# PC 25:0_18:1

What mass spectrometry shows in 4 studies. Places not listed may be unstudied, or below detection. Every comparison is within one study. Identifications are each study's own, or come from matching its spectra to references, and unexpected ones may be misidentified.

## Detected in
- ear skin (Mus musculus); 2 studies
- skeletal muscle (Danio rerio); 1 study

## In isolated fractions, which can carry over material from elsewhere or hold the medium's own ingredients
- skeletal muscle, mitochondria (Mus musculus); 1 study

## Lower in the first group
- ear skin of mice at 10 weeks of age | Spade vs wild type at 10 weeks | 2.5x (n=3)